Vitellogenin 4 precursor (vtg4), Danio rerio [A0A8M1NAN4]

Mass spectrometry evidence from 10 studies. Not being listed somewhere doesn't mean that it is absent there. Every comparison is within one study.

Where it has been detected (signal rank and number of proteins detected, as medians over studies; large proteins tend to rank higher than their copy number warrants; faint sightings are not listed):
embryo | rank 17 of 1500 (3 studies, 8 to 21)
ventricle | rank 62 of 5000 (1 study)
eye | rank 96 of 1700 (2 studies, 30 to 160)
heart | rank 100 of 1200 (1 study)
liver | rank 510 of 5200 (1 study)
heart atrium | rank 320 of 830 (1 study)
larval trunk | rank 1200 of 6800 (1 study)